## SAOUHSC_01110 (Fibrinogen-binding protein), Staphylococcus aureus

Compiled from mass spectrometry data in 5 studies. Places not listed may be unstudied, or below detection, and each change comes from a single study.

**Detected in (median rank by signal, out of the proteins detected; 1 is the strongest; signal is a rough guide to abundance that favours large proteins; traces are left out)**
  cultured cells	no. 820 of 1500 (3 studies, 370 to 850)

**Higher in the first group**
  Staphylococcus aureus cultures exposed to acidic DMEM | pknB deletion vs wild type | 1.6x (n=4)
  Staphylococcus aureus USA300 JE2 strains grown in Mueller-Hinton broth | monensin-resistant mutant 1 vs susceptible parent strain | 1.5x (n=2)
  Staphylococcus aureus USA300 JE2 strains grown in Mueller-Hinton broth | monensin-resistant mutant 2 vs susceptible parent strain | 1.5x (n=2)
  Staphylococcus aureus USA300 JE2 strains grown in Mueller-Hinton broth | monensin-resistant mutant 4 vs susceptible parent strain | 1.5x (n=2)
  Staphylococcus aureus NCTC 8325 cultures in stationary growth phase | 3.13 µM I16 vs DMSO, stationary phase | 2x (n=3)

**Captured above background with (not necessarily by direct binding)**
  streptavidin pull-downs of desthiobiotin-clicked proteins from Staphylococcus aureus NCTC 8325 cells | MpPPyneOX probe pull-down vs DMSO control pull-down | 2.6x (n=3)